# PHIKZ092 (Q8SD70), Pseudomonas phage phiKZ

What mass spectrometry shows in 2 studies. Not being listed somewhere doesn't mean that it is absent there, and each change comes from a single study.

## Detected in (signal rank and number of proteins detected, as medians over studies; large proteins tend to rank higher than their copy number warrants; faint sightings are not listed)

- cultured cells (Pseudomonas aeruginosa with Pseudomonas phage phiKZ)	#1600 of 2700 (1 study)

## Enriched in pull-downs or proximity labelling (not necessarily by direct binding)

- virion-packaged gp93-FLAG pull-down vs mNeonGreen-FLAG pull-down — anti-FLAG pull-downs from Pseudomonas aeruginosa PAO1 cells infected with phage phiKZ for 15 min — quantified only in gp93 virion (n=3)
- virion-packaged gp95-FLAG pull-down vs mNeonGreen-FLAG pull-down — anti-FLAG pull-downs from Pseudomonas aeruginosa PAO1 cells infected with phage phiKZ for 15 min — quantified only in gp95 virion (n=3)